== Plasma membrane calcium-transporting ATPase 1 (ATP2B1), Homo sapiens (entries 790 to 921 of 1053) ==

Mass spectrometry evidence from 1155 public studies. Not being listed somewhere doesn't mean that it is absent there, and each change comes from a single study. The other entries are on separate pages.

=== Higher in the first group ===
* human EW-22 Ewing sarcoma cells with doxycycline-inducible EWSR1-FLI1 shRNA; doxycycline-induced EWSR1-FLI1 knockdown vs untreated: 1.5-fold (n=3)
* human EW-7 Ewing sarcoma cells with doxycycline-inducible EWSR1-FLI1 shRNA; doxycycline-induced EWSR1-FLI1 knockdown vs untreated: 1.8-fold (n=3)
* patient-derived GNS166 glioma stem cells cultured as adherent neural stem cell cultures; 5 µM FRB44 vs untreated: 1.7-fold (n=4)
* patient-derived GNS166 glioma stem cells cultured as adherent neural stem cell cultures; 5 µM FRB56 vs untreated: 1.6-fold (n=4)
* human HCC827 lung adenocarcinoma cells; gefitinib-resistant HCC827/GR vs parental HCC827: 1.7-fold (n=3)
* human HEK293 cells; MRPS27 knockout vs wild type: 2.1-fold (n=4)
* human HEK293 cells; MRPS31 knockout vs wild type: 1.7-fold (n=4)
* lysosomes purified from human HEK293T cells; LYSET knockout vs wild type: 2.3-fold (n=3)
* human Hep3B hepatoma cells with endogenous PNPLA3 (HiBiT-tagged); PNPLA3-I148M vs wild-type PNPLA3: 1.4-fold (n=8)
* human induced pluripotent stem cells undergoing hepatogenic differentiation; day 12 of hepatogenic differentiation vs day 0 undifferentiated: 9.8-fold (n=4)
* human induced pluripotent stem cells undergoing hepatogenic differentiation; day 20 of HC3X differentiation vs day 0 undifferentiated: 4.1-fold (n=4)
* human HT-1080 fibrosarcoma cells; miR-940 overexpression vs control pre-miR transfection: 1.7-fold (n=4)
* human IMR-32 neuroblastoma cells stably transduced with shRNA lentivirus; PHLDA1 silencing vs control shRNA: 2.2-fold (n=5)
* induced hepatocytes differentiated from human iPSCs in culture vs human induced pluripotent stem cells; induced hepatocytes vs iPSCs, both control: 1.9-fold (n=5)
* human hiPSC-derived Ngn2-induced neurons vs human hiPSCs; Ngn2-induced neurons (18 days) vs hiPSCs: 5.8-fold (n=2)
* human iPSC-derived NGN2-induced glutamatergic neurons; differentiation time point 10 vs time point 1: 3.9-fold (n=2)
* H9 human embryonic stem cells differentiating into induced neurons by NGN2 induction; day 2 vs day 0 of neuronal differentiation: 1.5-fold (n=2)
* H9 human embryonic stem cells differentiating into induced neurons by NGN2 induction; day 4 vs day 0 of neuronal differentiation: 2.1-fold (n=2)
* H9 human embryonic stem cells differentiating into induced neurons by NGN2 induction; day 6 vs day 0 of neuronal differentiation: 2.1-fold (n=2)
* H9 human embryonic stem cells differentiating into induced neurons by NGN2 induction; day 8 vs day 0 of neuronal differentiation: 1.9-fold (n=2); this study has 3 more such comparisons
* human iPSC-derived NGN2-induced glial-free excitatory neurons (igNeurons) differentiated from iPSCs; 9 days of differentiation vs undifferentiated iPSCs: 11-fold (n=3)
* human iPSC-derived NGN2-induced glial-free excitatory neurons (igNeurons) differentiated from iPSCs; day 40 neurons vs undifferentiated iPSCs: 28-fold (n=3)
* human iPSC-derived cells carrying doxycycline-inducible NGN2, cultured feeder-free; day 7 of neuronal induction vs undifferentiated iPSCs: 4.4-fold (n=3)
* human iPSC-derived cells carrying doxycycline-inducible NGN2, cultured feeder-free; day 14 of neuronal induction vs undifferentiated iPSCs: 4.8-fold (n=3)
* small extracellular vesicles from the supernatant of human iPSC-derived astrocytes; TNFα and IL-1β stimulation (14 days) vs unstimulated: 1.6-fold (n=5)
* human induced pluripotent stem cells differentiated into keratinocytes in culture; day 17 of differentiation vs day 0: 3.1-fold (n=5)
* human KOLF2.1J iPSCs differentiated into neurons in culture; day 3 of neuronal differentiation vs undifferentiated iPSCs: 1.7-fold (n=5)
* human KOLF2.1J iPSCs differentiated into neurons in culture; day 7 of neuronal differentiation vs undifferentiated iPSCs: 5.6-fold (n=5)
* human KOLF2.1J iPSCs differentiated into neurons in culture; day 10 of neuronal differentiation vs undifferentiated iPSCs: 6.5-fold (n=5)
* human KOLF2.1J iPSCs differentiated into neurons in culture; day 14 of neuronal differentiation vs undifferentiated iPSCs: 8.6-fold (n=5); this study has 2 more such comparisons
* human NGN3-inducible iPSC-derived neurons (NGN3m line) differentiated in culture; day 5 vs day 0 of doxycycline-induced NGN3 differentiation: 2.8-fold (n=3)
* human NGN3-inducible iPSC-derived neurons (NGN3m line) differentiated in culture; day 5 vs day 3 of doxycycline-induced NGN3 differentiation: 2.9-fold (n=3)
* human Ff-I01 iPSCs differentiated into hepatocyte-like cells in 2D culture; day 4 of differentiation vs day 0 iPSCs: 2.2-fold (n=2)
* human Ff-I01 iPSCs differentiated into hepatocyte-like cells in 2D culture; day 7 of differentiation vs day 0 iPSCs: 2.6-fold (n=3)
* human Ff-I01 iPSCs differentiated into hepatocyte-like cells in 2D culture; day 9 of differentiation vs day 0 iPSCs: 2.8-fold (n=3)
* human Ff-I01 iPSCs differentiated into hepatocyte-like cells in 2D culture; day 11 of differentiation vs day 0 iPSCs: 3.1-fold (n=3); this study has 3 more such comparisons
* human jejunal enteroids derived from adult stem cells; apical-out suspension culture vs Matrigel culture, both in differentiation medium for 6 days: 2-fold (n=4)
* human K029A melanoma cells; pitavastatin (24 h) vs DMSO, in BRAF-inhibitor resistant cells: 1.3-fold (n=3)
* liver tissue from patients with hepatocellular carcinoma; hepatocellular carcinoma tumor vs adjacent non-tumor tissue: 2.5-fold (n=124)
* human LNCaP prostate cancer cells vs human RWPE-1 benign prostate epithelial cells; LNCaP prostate cancer cells vs benign RWPE-1 cells, both in MEM: 1.6-fold (n=3)
* human LUHMES cells differentiated towards neurons in culture; day 15 of differentiation vs day 0, wild type: 2.3-fold (n=3)
* monocyte-derived myeloid cells from healthy human blood donors vs monocytes from healthy human blood donors; M1 macrophages vs monocytes: 1.8-fold (n=3)
* monocyte-derived myeloid cells from healthy human blood donors vs monocytes from healthy human blood donors; M2 macrophages vs monocytes: 2.2-fold (n=3)
* human MCF-7 breast cancer cells; FGF2 (24 h) vs control: 1.5-fold (n=3)
* human MCF-7 breast cancer cells; FGF4 (24 h) vs control: 1.5-fold (n=3)
* human MCF7 breast cancer cells; long-term estrogen-deprived (LTED) vs parental, both serum-starved and unstimulated: 2-fold (n=3)
* human MCF7 breast cancer cells; tamoxifen-resistant (TAMR) vs parental, both serum-starved and unstimulated: 3-fold (n=3)
* human MCF7 breast cancer cells; long-term estrogen-deprived (LTED) cells in their own estrogen-free medium vs parental cells in normal medium: 2.7-fold (n=3)
* human MCF7 breast cancer cells; tamoxifen-resistant (TAMR) cells with 4-hydroxytamoxifen vs parental cells in normal medium: 3.1-fold (n=3)
* human MCF7 breast cancer cells; long-term estrogen deprivation vs parental regular medium: 2.4-fold (n=3)
* serum-free culture medium of human MDA-MB-231 breast cancer cells; palbociclib (7 days) vs DMSO: 1.8-fold (n=3)
* human MHH-ES-1 Ewing sarcoma cells with doxycycline-inducible EWSR1-FLI1 shRNA; doxycycline-induced EWSR1-FLI1 knockdown vs untreated: 2.8-fold (n=3)
* human MO3.13 oligodendroglial cell line; PMA (96 h) vs untreated: 2.3-fold (n=3)
* human MO3.13 oligodendroglial cell line; PMA vs untreated: 1.9-fold (n=3)
* human iPSC-derived patterned motor neurons; differentiation time point 10 vs time point 1: 2.6-fold (n=2)
* 3D neural stem cell spheroids derived from human SBAD2 iPSCs by neural induction vs human SBAD2 induced pluripotent stem cells; day 21 neural stem cells vs day 0 iPSCs: quantified only in D21 control (n=5)
* human PANC-1 pancreatic cancer cells; RMC-7977 (168 h) vs DMSO: 1.8-fold (n=3)
* formalin-fixed paraffin-embedded pancreas tissue from people; acinar cell carcinoma vs normal: 3-fold (n=9)
* formalin-fixed paraffin-embedded pancreas tissue from people; pancreatic ductal adenocarcinoma vs normal: 2.1-fold (n=9)
* human PaTu-8902 pancreatic cancer cells; 5 uM brequinar (7 days) vs DMSO: 1.6-fold (n=3)
* human PC3 prostate cancer cells vs human RWPE-1 benign prostate epithelial cells; PC3 prostate cancer cells vs benign RWPE-1 cells, both in MEM: 1.6-fold (n=3)
* laser-microdissected cells from formalin-fixed prostate tissue of a patient with signet ring cell carcinoma; signet ring carcinoma cells vs non-cancerous epithelial cells: 1.9-fold (n=3)
* human RD-ES Ewing sarcoma cells with doxycycline-inducible EWSR1-FLI1 shRNA; doxycycline-induced EWSR1-FLI1 knockdown vs untreated: 2-fold (n=3)
* human ReNcell neural stem cells differentiated into neurons; day 8 vs day 0 of neuronal induction, 2D culture: 1.9-fold (n=2)
* human ReNcell neural stem cells differentiated into neurons; day 18 vs day 0 of neuronal induction, 2D culture: 2.1-fold (n=2)
* human ReNcell neural stem cells differentiated into neurons; day 3 vs day 0 of neuronal induction, 3D culture: 1.4-fold (n=2)
* human ReNcell neural stem cells differentiated into neurons; day 8 vs day 0 of neuronal induction, 3D culture: 1.8-fold (n=2)
* human ReNcell neural stem cells differentiated into neurons; day 18 vs day 0 of neuronal induction, 3D culture: 1.8-fold (n=2)
* in vitro differentiated human SGBS adipocytes; 10 µM TBBPA vs DMSO (8 days): 1.8-fold (n=4)
* human SH-SY5Y neuroblastoma cells; retinoic acid (7 days) vs vehicle: 2-fold (n=3)
* human SH-SY5Y neuroblastoma cells; differentiated vs undifferentiated, wild type: 1.5-fold (n=3)
* human SH-SY5Y neuroblastoma cells; FT671 vs DMSO, undifferentiated: 2.1-fold (n=3)
* human SH-SY5Y neuroblastoma cells; retinoic acid in 10% FBS for 6 days vs undifferentiated: 2.6-fold (n=3)
* human SH-SY5Y neuroblastoma cells; retinoic acid then retinoic acid plus TPA in 10% FBS for 6 days vs undifferentiated: 1.8-fold (n=3)
* human SH-SY5Y neuroblastoma cells; retinoic acid in 3% FBS for 6 days vs undifferentiated: 2.2-fold (n=3)
* human SH-SY5Y neuroblastoma cells; retinoic acid then retinoic acid plus TPA in 3% FBS for 6 days vs undifferentiated: 1.7-fold (n=3)
* human SH-SY5Y neuroblastoma cells; differentiation for 10 days vs undifferentiated, wild type: 1.7-fold (n=3)
* human SK-ES-1 Ewing sarcoma cells with doxycycline-inducible EWSR1-FLI1 shRNA; doxycycline-induced EWSR1-FLI1 knockdown vs untreated: 1.7-fold (n=3)
* human pluripotent stem cells differentiating into cerebral organoids; 4 days vs 0 min of differentiation: 1.4-fold (n=4)
* human pluripotent stem cells differentiating into cerebral organoids; 8 days vs 0 min of differentiation: 1.5-fold (n=4)
* patient-derived SU-DIPGXIII diffuse midline glioma cells; FB23-2 (8 µM, 24 h) vs DMSO: 1.7-fold (n=3)
* in vitro stimulated primary human T cells; chronic vs acute stimulation at day 6: 2-fold (n=3)
* in vitro stimulated primary human T cells; chronic vs acute stimulation at day 8: 1.8-fold (n=3)
* human T-5H-FC#1 myxoid liposarcoma model cells transduced with lentiviral shRNA, grown as adherent monolayer cultures; GPX1 shRNA knockdown vs non-targeting control shRNA: 1.7-fold (n=3)
* intact dorsal forebrain-enriched telencephalic organoids grown from human H9 embryonic stem cells; day 90 vs day 60: 1.6-fold (n=3)
* undifferentiated human THP-1 monocytic cells; 20 nm ammonium gold nanoparticles (15 µg/mL, 24 h) vs untreated: 2-fold (n=3)
* culture supernatant of human THP-1 cells; TNF plus cycloheximide (4 h) vs before treatment: 16-fold (n=4)
* culture supernatant of human THP-1 cells; TNF plus cycloheximide (24 h) vs before treatment: 16-fold (n=4)
* PMA-differentiated human THP-1 macrophages vs human THP-1 cells; PMA-differentiated M0 macrophages vs undifferentiated THP-1 monocytes: 2.1-fold (n=3)
* human naive pluripotent stem cells differentiated in 2D culture toward trophectoderm; 2% DMSO vs N2B27 medium without DMSO: 1.8-fold
* human U1 promonocytic cells latently infected with HIV-1; DON plus prostratin vs untreated: 1.4-fold (n=3)
* human U251 glioblastoma cells under continuous temozolomide treatment; temozolomide for 6 days vs untreated: 1.5-fold (n=5)
* human U251 glioblastoma cells under continuous temozolomide treatment; temozolomide for 10 days vs untreated: 1.6-fold (n=5)

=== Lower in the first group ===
* human A375 melanoma cells; CR-1-31-B (10 nM, 36 h) vs DMSO: 1.7-fold (n=4)
* BRAF-inhibitor-resistant human A375R melanoma cells selected with PLX4032; CR-1-31-B (10 nM, 36 h) vs DMSO: 1.6-fold (n=4)
* primary B cells isolated from human peripheral blood and cultured; EBV infection (2 days) vs uninfected: 1.5-fold (n=3)
* primary B cells isolated from human peripheral blood and cultured; EBV infection (4 days) vs uninfected: 1.7-fold (n=3)
* primary B cells isolated from human peripheral blood and cultured; EBV infection (7 days) vs uninfected: 1.6-fold (n=3)
* primary B cells isolated from human peripheral blood and cultured; EBV infection (14 days) vs uninfected: 1.4-fold (n=3)
* extracellular vesicles isolated from the interstitium of human colon tissue; colon tumour vs non-tumour mucosa: 1.9-fold (n=10)
* microdissected parenchymal regions of pancreas from pancreatic ductal adenocarcinoma patients; neoplastic parenchyma vs histologically healthy acinar parenchyma: 2.1-fold (n=9)
* laser-microdissected epithelial cells from human fallopian tube lesions and high-grade serous carcinoma; invasive carcinoma vs FOXJ1-negative epithelium: 1.8-fold (n=6)
* crude chromatin fraction of human HEK293 cells; heat shock vs control: 1.6-fold (n=3)
* human induced pluripotent stem cells 201B7 vs human dermal fibroblasts HDF1388 in culture; iPSC 201B7 vs parental dermal fibroblasts: 3-fold (n=3)
* human iPSC-derived cardiomyocytes; day 60 vs day 5 of maturation, wild type: 4-fold (n=3)
* human iPSC-derived cardiomyocytes; day 60 vs day 5 of maturation, cTnC D65A mutant: 1.7-fold (n=3)
* human iPSC-derived endothelial cells vs human induced pluripotent stem cells; iPSC-derived endothelial cells (day 21) vs undifferentiated iPSCs: 2.2-fold (n=3)
* human induced pluripotent stem cells differentiated into keratinocytes in culture; passage 0 vs day 17 of differentiation: 1.8-fold (n=5)
* membrane proteins from human lung adenocarcinoma cell lines; CL1-5 cell line vs CL1-0 cell line: 2.6-fold (n=3)
* surface proteins of human monocyte-derived macrophages differentiated in culture from CD14+ blood monocytes; interferon gamma (M1 polarisation) vs M-CSF-only control: 1.6-fold (n=2)
* monocyte-derived myeloid cells from healthy human blood donors; CAF-induced MDSC vs immature dendritic cells: 1.9-fold (n=3)
* primary human myotubes differentiated in culture from skeletal muscle myoblasts in serum-free medium; day 10 vs day 1 of differentiation, without IGF1: 1.5-fold (n=4)
* primary human myotubes differentiated in culture from skeletal muscle myoblasts in serum-free medium; day 10 vs day 1 of differentiation, with IGF1: 2-fold (n=4)
* human NCI-H510 small cell lung cancer cells with doxycycline-inducible ONECUT2; ONECUT2 induction with doxycycline vs uninduced: 1.7-fold (n=4)
* human oocytes; in vivo matured MII vs germinal vesicle stage: 2.3-fold (n=12)
* human RPE1 cells arrested in G1 with palbociclib; palbociclib alone (enlarged) vs palbociclib plus Torin1 for 6 days: 1.3-fold (n=3)
* human U-2 OS osteosarcoma cells; CPSF6 knockdown vs non-silencing control, both at 37 °C: 3.4-fold (n=4)
* human U-2 OS osteosarcoma cells; CPSF6 knockdown vs non-silencing control, both at 32 °C: 2.4-fold (n=4)
* human U-2 OS osteosarcoma cells; CPSF6 knockdown vs non-silencing control, both at 39 °C: 3.4-fold (n=4)
* human WERI-RB1 retinoblastoma cells; etoposide-resistant WERI-ETOR vs parental WERI-RB1: 4.4-fold (n=5)

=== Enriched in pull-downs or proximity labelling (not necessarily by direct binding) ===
* streptavidin pull-downs from human 16HBE bronchial epithelial cells; CAR-BirA BioID vs control construct: 130-fold (n=4)
* anti-FLAG pull-downs from human 293FT cells; FLAG-SPSB1 pull-down vs empty vector pull-down: 5.1-fold (n=4)
* anti-HA pull-downs from human A549 cells expressing HA-tagged viral proteins; HA-SARS-CoV-2 ORF3 pull-down vs control pull-down: 6.5-fold (n=4)
* anti-HA pull-downs from human A549 cells expressing HA-tagged viral proteins; HA-SARS-CoV-2 NSP6 pull-down vs control pull-down: 2.9-fold (n=4)
* PhastID proximity-labeling streptavidin pull-downs from human A549 cells; wild-type KRAS PhastID pull-down vs no-bait control: 89-fold (n=3)
* PhastID proximity-labeling streptavidin pull-downs from human A549 cells; KRAS G12C PhastID pull-down vs no-bait control: 78-fold (n=3)
* PhastID proximity-labeling streptavidin pull-downs from human A549 cells; KRAS G12D PhastID pull-down vs no-bait control: 58-fold (n=3)
* PhastID proximity-labeling streptavidin pull-downs from human A549 cells; KRAS G12V PhastID pull-down vs no-bait control: 34-fold (n=3)
* streptavidin pull-downs of biotinylated proteins from CD9-knockout human A549 lung epithelial cells; CD9-TurboID vs cytosolic TurboID, 30 min biotin: 110-fold (n=3)
* streptavidin pull-downs of biotinylated proteins from CD9-knockout human A549 lung epithelial cells; CD9-TurboID vs cytosolic TurboID, 240 min biotin: 290-fold (n=3)
* surface-biotinylated proteins from immortalized human astrocyte cell line; biotin-labelled surface pull-down vs no-biotin control: quantified only in Astro biotin (n=3)
* streptavidin pull-downs from human cells expressing MyrPalm-BirA*; biotin vs no biotin in MyrPalm-BirA* cells: quantified only in MyrPalm plus biotin (n=4)